## Schizosaccharomyces pombe grs1 – Putative glycine--tRNA ligase [Q10179]

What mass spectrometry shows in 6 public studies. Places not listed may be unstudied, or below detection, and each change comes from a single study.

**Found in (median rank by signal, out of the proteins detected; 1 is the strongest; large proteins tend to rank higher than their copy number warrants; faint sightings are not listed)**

* cultured cells | no. 220 of 1800 (4 studies, 71 to 270)

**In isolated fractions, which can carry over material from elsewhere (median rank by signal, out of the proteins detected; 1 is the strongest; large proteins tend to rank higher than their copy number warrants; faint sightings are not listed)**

* cultured cells, culture medium | no. 390 of 2800 (1 study)

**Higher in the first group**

* phosphate starvation for 12 h vs phosphate-replete medium [culture medium of Schizosaccharomyces pombe cells grown in defined synthetic medium for 12 h]: 1.6-fold (n=3)

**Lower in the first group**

* phosphate-free medium for 8 h vs before starvation [Schizosaccharomyces pombe whole-cell lysates]: 1.3-fold
* phosphate-free medium for 12 h vs before starvation [Schizosaccharomyces pombe whole-cell lysates]: 1.5-fold
* phosphate-free medium for 24 h vs before starvation [Schizosaccharomyces pombe whole-cell lysates]: 1.9-fold